== V5HKX7, Putative death-associated protein 1 in Ixodes ricinus ==

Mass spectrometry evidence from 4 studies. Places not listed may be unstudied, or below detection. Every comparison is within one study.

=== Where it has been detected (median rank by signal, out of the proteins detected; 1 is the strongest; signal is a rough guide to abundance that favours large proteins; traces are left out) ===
- midgut: #58 of 810 (4 studies, 7 to 93)

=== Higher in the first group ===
- midgut of adult female Ixodes ricinus ticks | 4 days after detachment vs unfed | 2.7-fold (n=3)
- midgut of adult female Ixodes ricinus ticks | 6 days after detachment vs unfed | 2.5-fold (n=3)

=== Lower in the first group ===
- midgut of Ixodes ricinus nymphs | two days of feeding vs unfed | 2.1-fold (n=3)
- midgut of Ixodes ricinus nymphs | fully fed vs unfed | 4.2-fold (n=3)
- midgut of adult female Ixodes ricinus ticks | 1 day of feeding vs unfed | 2.1-fold (n=3)
- midgut of adult female Ixodes ricinus ticks | 3 days of feeding vs unfed | 2.4-fold (n=3)
- midgut of adult female Ixodes ricinus ticks | 5 days of feeding vs unfed | 2.4-fold (n=3)